Title: Proteins of a whole-cell lysate of the sulfate-reducing bacterium Desulfovibrio magneticus RS-1 [1-208 of 624]

Desulfovibrio magneticus RS-1 is an anaerobic, sulfate-reducing bacterium that forms magnetite magnetosomes and small lipid-bounded iron-rich granules called ferrosomes. Cultured cells were broken in a French pressure cell, and the filtered lysate was digested with trypsin and analysed by label-free LC-MS with ion mobility separation. This lysate served as the reference material for an isolated ferrosome fraction.

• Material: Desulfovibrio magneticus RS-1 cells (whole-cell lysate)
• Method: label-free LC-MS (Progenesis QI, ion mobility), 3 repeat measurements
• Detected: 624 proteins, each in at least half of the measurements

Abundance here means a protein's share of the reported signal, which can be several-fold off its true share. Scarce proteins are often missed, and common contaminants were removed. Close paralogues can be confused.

1. groEL 60 kDa chaperonin (RefSeq) (VIMSS7647203); 3.2%
2. atpD ATP synthase subunit beta (RefSeq) (VIMSS7647417); 2.8%
3. atpA ATP synthase subunit alpha (RefSeq) (VIMSS7647415); 2.6%
4. glnN glutamine synthetase type III (RefSeq) (VIMSS7648014); 2.3%
5. tuf elongation factor Tu (RefSeq) (VIMSS7650092); 2.3%
6. DMR_12510 putative ABC transporter substrate binding protein precursor (RefSeq) (VIMSS7648192); 1.7%
7. DMR_22450 ABC transporter substrate binding protein precursor (RefSeq) (VIMSS7649200); 1.5%
8. ahpC alkyl hydroperoxide reductase subunit C (RefSeq) (VIMSS7647708); 1.4%
9. DMR_45600 branched-chain amino acid ABC transporter substrate binding protein precursor (RefSeq) (VIMSS7651546); 1.3%
10. DMR_12060 ABC transporter substrate binding protein precursor (RefSeq) (VIMSS7648147); 1.1%
11. ppiB peptidyl-prolyl cis-trans isomerase B (RefSeq) (VIMSS7648826); 1%
12. dnaK chaperone protein DnaK (RefSeq) (VIMSS7648685); 1%
13. leuC 3-isopropylmalate dehydratase large subunit (RefSeq) (VIMSS7648543); 1%
14. feoB ferrous iron transport protein B (RefSeq) (VIMSS7648140); 1%
15. DMR_03500 putative flavodoxin (RefSeq) (VIMSS7647286); 0.96%
16. DMR_39470 putative sulfate adenylyltransferase (RefSeq) (VIMSS7650930); 0.94%
17. nikA nickel ABC transporter substrate binding protein precursor (RefSeq) (VIMSS7648145); 0.92%
18. DMR_15890 sulfite reductase gamma subunit (RefSeq) (VIMSS7648532); 0.92%
19. ppaC manganese-dependent inorganic pyrophosphatase (RefSeq) (VIMSS7649538); 0.91%
20. DMR_43090 putative outer membrane protein (RefSeq) (VIMSS7651294); 0.87%
21. leuA 2-isopropylmalate synthase (RefSeq) (VIMSS7648542); 0.85%
22. DMR_20040 CoA-binding domain protein (RefSeq) (VIMSS7648956); 0.84%
23. tig trigger factor (RefSeq) (VIMSS7649777); 0.76%
24. rkpK UDP-glucose 6-dehydrogenase (RefSeq) (VIMSS7649712); 0.76%
25. aprA adenylylsulphate reductase alpha subunit (RefSeq) (VIMSS7647476); 0.73%
26. DMR_03600 sulfite reductase alpha subunit (RefSeq) (VIMSS7647296); 0.72%
27. DMR_28330 heavy metal translocating P-type ATPase family protein (RefSeq) (VIMSS7649792); 0.69%
28. DMR_34340 NADP-dependent malic enzyme (RefSeq) (VIMSS7650409); 0.69%
29. DMR_16670 hypothetical protein (RefSeq) (VIMSS7648615); 0.69%
30. DMR_05050 hypothetical protein (RefSeq) (VIMSS7647442); 0.67%
31. nifJ pyruvate-flavodoxin oxidoreductase (RefSeq) (VIMSS7648959); 0.66%
32. rpsB 30S ribosomal protein S2 (RefSeq) (VIMSS7650776); 0.66%
33. fusA elongation factor G (RefSeq) (VIMSS7651526); 0.62%
34. leuB 3-isopropylmalate dehydrogenase (RefSeq) (VIMSS7648545); 0.62%
35. DMR_31020 amino acid ABC transporter substrate binding protein precursor (RefSeq) (VIMSS7650069); 0.61%
36. DMR_15640 putative methylamine utilization protein (RefSeq) (VIMSS7648507); 0.59%
37. rpsC 30S ribosomal protein S3 (RefSeq) (VIMSS7648167); 0.58%
38. metK S-adenosylmethionine synthetase (RefSeq) (VIMSS7651190); 0.58%
39. groES 10 kDa chaperonin (RefSeq) (VIMSS7647204); 0.55%
40. rpoB DNA-directed RNA polymerase beta subunit (RefSeq) (VIMSS7650083); 0.54%
41. DMR_28090 putative pyruvate, water dikinase (RefSeq) (VIMSS7649768); 0.53%
42. DMR_08050 putative methyl-accepting chemotaxis protein (RefSeq) (VIMSS7647744); 0.52%
43. DMR_05860 ABC transporter substrate binding protein precursor (RefSeq) (VIMSS7647522); 0.52%
44. rpsA 30S ribosomal protein S1 (RefSeq) (VIMSS7651304); 0.51%
45. adk adenylate kinase (RefSeq) (VIMSS7648583); 0.5%
46. DMR_13930 putative peptidoglycan-associated lipoprotein (RefSeq) (VIMSS7648334); 0.5%
47. DMR_38550 outer membrane chaperone Skp (OmpH) family protein (RefSeq) (VIMSS7650838); 0.48%
48. DMR_02200 Asp/Glu racemase family protein (RefSeq) (VIMSS7647152); 0.48%
49. DMR_01890 dehydrogenase (RefSeq) (VIMSS7647121); 0.45%
50. rpoC DNA-directed RNA polymerase beta' subunit (RefSeq) (VIMSS7650082); 0.44%
51. DMR_22280 hypothetical protein (RefSeq) (VIMSS7649183); 0.44%
52. rpsE 30S ribosomal protein S5 (RefSeq) (VIMSS7648178); 0.44%
53. rplL 50S ribosomal protein L7/L12 (RefSeq) (VIMSS7650084); 0.44%
54. DMR_03620 putative Dsr related protein (RefSeq) (VIMSS7647298); 0.44%
55. DMR_03610 sulfite reductase beta subunit (RefSeq) (VIMSS7647297); 0.43%
56. DMR_10760 RNA-binding protein (RefSeq) (VIMSS7648017); 0.43%
57. DMR_42700 putative acyl-CoA dehydrogenase (RefSeq) (VIMSS7651255); 0.43%
58. DMR_11930 hypothetical protein (RefSeq) (VIMSS7648134); 0.43%
59. DMR_39010 peptidyl-prolyl cis-trans isomerase (RefSeq) (VIMSS7650884); 0.42%
60. acpP acyl carrier protein (RefSeq) (VIMSS7650980); 0.42%
61. DMR_11610 RNA-binding protein (RefSeq) (VIMSS7648102); 0.4%
62. DMR_16150 hypothetical membrane protein (RefSeq) (VIMSS7648559); 0.4%
63. DMR_42250 hypothetical protein (RefSeq) (VIMSS7651210); 0.4%
64. rplF 50S ribosomal protein L6 (RefSeq) (VIMSS7648176); 0.4%
65. leuD 3-isopropylmalate dehydratase small subunit (RefSeq) (VIMSS7648544); 0.4%
66. DMR_20060 FAD linked oxidase (RefSeq) (VIMSS7648958); 0.39%
67. DMR_45930 aspartate aminotransferase (RefSeq) (VIMSS7651579); 0.38%
68. glyA serine hydroxymethyltransferase (RefSeq) (VIMSS7650982); 0.38%
69. fusA elongation factor G (RefSeq) (VIMSS7648158); 0.38%
70. DMR_38940 hypothetical protein (RefSeq) (VIMSS7650877); 0.38%
71. DMR_32800 ROSMUCR family transcriptional regulator (RefSeq) (VIMSS7650254); 0.37%
72. DMR_38540 hypothetical protein (RefSeq) (VIMSS7650837); 0.37%
73. rplQ 50S ribosomal protein L17 (RefSeq) (VIMSS7648188); 0.36%
74. gtaB UTP--glucose-1-phosphate uridylyltransferase (RefSeq) (VIMSS7649527); 0.36%
75. DMR_29620 methyl-accepting chemotaxis protein (RefSeq) (VIMSS7649928); 0.36%
76. tpx thiol peroxidase (RefSeq) (VIMSS7647437); 0.35%
77. rplB 50S ribosomal protein L2 (RefSeq) (VIMSS7648164); 0.35%
78. eno enolase (RefSeq) (VIMSS7648107); 0.35%
79. rpsD 30S ribosomal protein S4 (RefSeq) (VIMSS7648186); 0.35%
80. DMR_16610 hypothetical protein (RefSeq) (VIMSS7648609); 0.34%
81. atpF ATP synthase subunit b (RefSeq) (VIMSS7647413); 0.34%
82. rpsG 30S ribosomal protein S7 (RefSeq) (VIMSS7648157); 0.34%
83. asd aspartate-semialdehyde dehydrogenase (RefSeq) (VIMSS7648549); 0.33%
84. DMR_44820 amino acid ABC transporter substrate binding protein precursor (RefSeq) (VIMSS7651467); 0.32%
85. DMR_p1_00340 epimerase/dehydratase (RefSeq) (VIMSS7646899); 0.32%
86. rplO 50S ribosomal protein L15 (RefSeq) (VIMSS7648180); 0.31%
87. DMR_28780 putative cation translocating P-type ATPase (RefSeq) (VIMSS7649838); 0.3%
88. ilvE branched-chain-amino-acid aminotransferase (RefSeq) (VIMSS7649490); 0.3%
89. DMR_38190 NAD-dependent epimerase/dehydratase family protein (RefSeq) (VIMSS7650801); 0.29%
90. yajC preprotein translocase YajC subunit (RefSeq) (VIMSS7649187); 0.29%
91. DMR_26480 putative 30S ribosomal protein S1 (RefSeq) (VIMSS7649607); 0.28%
92. DMR_28340 hypothetical protein (RefSeq) (VIMSS7649793); 0.28%
93. pnp polyribonucleotide nucleotidyltransferase (RefSeq) (VIMSS7650138); 0.27%
94. DMR_42840 hypothetical protein (RefSeq) (VIMSS7651269); 0.27%
95. rplE 50S ribosomal protein L5 (RefSeq) (VIMSS7648173); 0.27%
96. DMR_22010 aminotransferase (RefSeq) (VIMSS7649155); 0.26%
97. feoB ferrous iron transport protein B (RefSeq) (VIMSS7648613); 0.26%
98. rplP 50S ribosomal protein L16 (RefSeq) (VIMSS7648168); 0.26%
99. atpH ATP synthase subunit delta (RefSeq) (VIMSS7647414); 0.25%
100. rpsJ 30S ribosomal protein S10 (RefSeq) (VIMSS7648160); 0.25%
101. DMR_21200 carbonic anhydrase (RefSeq) (VIMSS7649073); 0.25%
102. DMR_42220 putative universal stress protein (RefSeq) (VIMSS7651207); 0.25%
103. atpG ATP synthase gamma chain (RefSeq) (VIMSS7647416); 0.24%
104. DMR_21820 hypothetical protein (RefSeq) (VIMSS7649135); 0.24%
105. rplY 50S ribosomal protein L25 (RefSeq) (VIMSS7649907); 0.24%
106. trxA thioredoxin (RefSeq) (VIMSS7649118); 0.24%
107. DMR_17750 hypothetical protein (RefSeq) (VIMSS7648723); 0.23%
108. ilvC ketol-acid reductoisomerase (RefSeq) (VIMSS7649138); 0.23%
109. DMR_19800 putative rubrerythrin (RefSeq) (VIMSS7648932); 0.23%
110. DMR_38140 NAD-dependent epimerase/dehydratase family protein (RefSeq) (VIMSS7650796); 0.23%
111. icd isocitrate dehydrogenase (RefSeq) (VIMSS7649781); 0.23%
112. DMR_34880 nitrogen regulatory protein P-II (RefSeq) (VIMSS7650464); 0.23%
113. infB translation initiation factor IF-2 (RefSeq) (VIMSS7650133); 0.22%
114. DMR_29410 putative protease Do (RefSeq) (VIMSS7649903); 0.22%
115. ribH 6,7-dimethyl-8-ribityllumazine synthase (RefSeq) (VIMSS7647396); 0.22%
116. VIMSS7648089; 0.22%
117. DMR_03200 basic membrane lipoprotein family protein (RefSeq) (VIMSS7647252); 0.21%
118. DMR_31420 putative thiazole biosynthesis (RefSeq) (VIMSS7650114); 0.21%
119. DMR_12960 Fe hydrogenase large subunit (RefSeq) (VIMSS7648237); 0.21%
120. gap glyceraldehyde-3-phosphate dehydrogenase (RefSeq) (VIMSS7649839); 0.21%
121. DMR_05980 aldehyde oxidoreductase (RefSeq) (VIMSS7647534); 0.21%
122. glyS glycyl-tRNA synthetase beta chain (RefSeq) (VIMSS7649038); 0.21%
123. DMR_14830 hypothetical protein (RefSeq) (VIMSS7648425); 0.21%
124. VIMSS7649017; 0.21%
125. DMR_43080 hypothetical protein (RefSeq) (VIMSS7651293); 0.21%
126. ndk nucleoside diphosphate kinase (RefSeq) (VIMSS7648655); 0.21%
127. DMR_08670 ROSMUCR family transcriptional regulator (RefSeq) (VIMSS7647806); 0.2%
128. DMR_35870 rubredoxin-oxygen oxidoreductase (RefSeq) (VIMSS7650563); 0.2%
129. dapA dihydrodipicolinate synthase (RefSeq) (VIMSS7649647); 0.2%
130. DMR_28320 hypothetical protein (RefSeq) (VIMSS7649791); 0.2%
131. atpF ATP synthase subunit b (RefSeq) (VIMSS7647412); 0.2%
132. DMR_42030 hypothetical protein (RefSeq) (VIMSS7651188); 0.2%
133. DMR_26740 hypothetical protein (RefSeq) (VIMSS7649633); 0.2%
134. DMR_39020 putative aconitate hydratase (RefSeq) (VIMSS7650885); 0.2%
135. tsf elongation factor Ts (RefSeq) (VIMSS7650775); 0.2%
136. guaA GMP synthase (RefSeq) (VIMSS7649194); 0.19%
137. DMR_42380 hypothetical protein (RefSeq) (VIMSS7651223); 0.19%
138. rplA 50S ribosomal protein L1 (RefSeq) (VIMSS7650086); 0.19%
139. cbiK putative sirohydrochlorin cobaltochelatase (RefSeq) (VIMSS7648496); 0.19%
140. DMR_26490 putative ABC transporter ATP-binding protein (RefSeq) (VIMSS7649608); 0.19%
141. DMR_19880 hypothetical protein (RefSeq) (VIMSS7648940); 0.19%
142. fabF 3-oxoacyl-[acyl-carrier-protein] synthase II (RefSeq) (VIMSS7650981); 0.19%
143. rpsM 30S ribosomal protein S13 (RefSeq) (VIMSS7648184); 0.19%
144. gcvPB glycine dehydrogenase [decarboxylating] subunit 2 (RefSeq) (VIMSS7650152); 0.19%
145. DMR_05790 ABC transporter substrate binding protein precursor (RefSeq) (VIMSS7647515); 0.19%
146. glnA glutamine synthetase type I (RefSeq) (VIMSS7647547); 0.19%
147. pgk phosphoglycerate kinase (RefSeq) (VIMSS7648780); 0.18%
148. guaB inosine-5'-monophosphate dehydrogenase (RefSeq) (VIMSS7649195); 0.18%
149. ctpA carboxy-terminal-processing protease precursor (RefSeq) (VIMSS7648716); 0.18%
150. purA adenylosuccinate synthetase (RefSeq) (VIMSS7647257); 0.18%
151. lysA diaminopimelate decarboxylase (RefSeq) (VIMSS7649082); 0.18%
152. trpB tryptophan synthase beta chain (RefSeq) (VIMSS7648901); 0.18%
153. DMR_13890 putative protein TolQ (RefSeq) (VIMSS7648330); 0.17%
154. DMR_09950 hypothetical protein (RefSeq) (VIMSS7647935); 0.17%
155. VIMSS7649572; 0.17%
156. htpG chaperone protein HtpG (RefSeq) (VIMSS7648085); 0.17%
157. DMR_43640 hypothetical protein (RefSeq) (VIMSS7651349); 0.17%
158. DMR_44980 transaldolase family protein (RefSeq) (VIMSS7651483); 0.17%
159. iorA indolepyruvate oxidoreductase subunit IorA (RefSeq) (VIMSS7649626); 0.17%
160. rpoA DNA-directed RNA polymerase alpha subunit (RefSeq) (VIMSS7648187); 0.17%
161. rpsS 30S ribosomal protein S19 (RefSeq) (VIMSS7648165); 0.17%
162. DMR_07880 hypothetical protein (RefSeq) (VIMSS7647726); 0.17%
163. DMR_26230 pyridine nucleotide-disulphide oxidoreductase family protein (RefSeq) (VIMSS7649582); 0.16%
164. rplW 50S ribosomal protein L23 (RefSeq) (VIMSS7648163); 0.16%
165. DMR_25450 ACT domain protein (RefSeq) (VIMSS7649503); 0.16%
166. ttdA L-tartrate dehydratase alpha subunit (RefSeq) (VIMSS7650405); 0.16%
167. DMR_21550 hypothetical protein (RefSeq) (VIMSS7649108); 0.16%
168. mreB rod shape-determining protein MreB (RefSeq) (VIMSS7647406); 0.16%
169. DMR_16620 hypothetical protein (RefSeq) (VIMSS7648610); 0.16%
170. tkt transketolase (RefSeq) (VIMSS7649061); 0.16%
171. DMR_13580 hypothetical protein (RefSeq) (VIMSS7648299); 0.15%
172. rplV 50S ribosomal protein L22 (RefSeq) (VIMSS7648166); 0.15%
173. argG argininosuccinate synthase (RefSeq) (VIMSS7649612); 0.15%
174. rpmI 50S ribosomal protein L35 (RefSeq) (VIMSS7648002); 0.15%
175. DMR_27400 methyl-accepting chemotaxis protein (RefSeq) (VIMSS7649699); 0.15%
176. cheW chemotaxis protein CheW (RefSeq) (VIMSS7649030); 0.15%
177. rpsH 30S ribosomal protein S8 (RefSeq) (VIMSS7648175); 0.15%
178. DMR_45520 ketose-bisphosphate aldolase class-II family protein (RefSeq) (VIMSS7651538); 0.15%
179. rplK 50S ribosomal protein L11 (RefSeq) (VIMSS7650087); 0.15%
180. wrbA flavoprotein WrbA (RefSeq) (VIMSS7647143); 0.15%
181. gap glyceraldehyde-3-phosphate dehydrogenase (RefSeq) (VIMSS7648873); 0.15%
182. DMR_31410 initiation factor 2B related family protein (RefSeq) (VIMSS7650113); 0.15%
183. frr ribosome recycling factor (RefSeq) (VIMSS7650773); 0.15%
184. pyk pyruvate kinase (RefSeq) (VIMSS7647454); 0.14%
185. DMR_42720 hypothetical protein (RefSeq) (VIMSS7651257); 0.14%
186. DMR_29000 putative aminotransferase (RefSeq) (VIMSS7649860); 0.14%
187. rplS 50S ribosomal protein L19 (RefSeq) (VIMSS7650442); 0.14%
188. rplI 50S ribosomal protein L9 (RefSeq) (VIMSS7649661); 0.14%
189. DMR_15880 hypothetical protein (RefSeq) (VIMSS7648531); 0.13%
190. DMR_43860 putative ABC transporter substrate binding protein precursor (RefSeq) (VIMSS7651371); 0.13%
191. DMR_12840 HMC operon ORF 2 protein (RefSeq) (VIMSS7648225); 0.13%
192. DMR_04410 hypothetical protein (RefSeq) (VIMSS7647377); 0.13%
193. glpX fructose-1,6-bisphosphatase class II (RefSeq) (VIMSS7649060); 0.13%
194. DMR_21310 hypothetical membrane protein (RefSeq) (VIMSS7649084); 0.13%
195. DMR_43920 putative molybdenum storage protein (RefSeq) (VIMSS7651377); 0.13%
196. grpE protein GrpE (RefSeq) (VIMSS7648686); 0.13%
197. rpsF 30S ribosomal protein S6 (RefSeq) (VIMSS7649663); 0.12%
198. rpsL 30S ribosomal protein S12 (RefSeq) (VIMSS7648156); 0.12%
199. DMR_35790 UDP-glucose/GDP-mannose dehydrogenase family protein (RefSeq) (VIMSS7650555); 0.12%
200. DMR_14010 methyl-accepting chemotaxis protein (RefSeq) (VIMSS7648342); 0.12%
201. DMR_04290 hypothetical protein (RefSeq) (VIMSS7647365); 0.12%
202. gatA aspartyl/glutamyl-tRNA(Asn/Gln) amidotransferase subunit A (RefSeq) (VIMSS7648681); 0.12%
203. DMR_30600 response regulator receiver protein (RefSeq) (VIMSS7650027); 0.12%
204. DMR_11400 ABC transporter substrate binding protein precursor (RefSeq) (VIMSS7648081); 0.12%
205. DMR_16600 putative phosphatase (RefSeq) (VIMSS7648608); 0.12%
206. DMR_02570 hypothetical protein (RefSeq) (VIMSS7647189); 0.12%
207. rplD 50S ribosomal protein L4 (RefSeq) (VIMSS7648162); 0.12%
208. cstA carbon starvation protein A (RefSeq) (VIMSS7650274); 0.12%

GroEL, the alpha and beta subunits of ATP synthase, glutamine synthetase and elongation factor Tu lead the list, as expected for a bacterial cell. Enzymes of dissimilatory sulfate reduction, including sulfate adenylyltransferase, adenylylsulfate reductase AprA and sulfite reductase subunits, rank high, which fits the organism's energy metabolism. Many periplasmic ABC transporter substrate-binding proteins and the ferrous iron transporter FeoB are also abundant. The three replicates are repeat runs of one sample.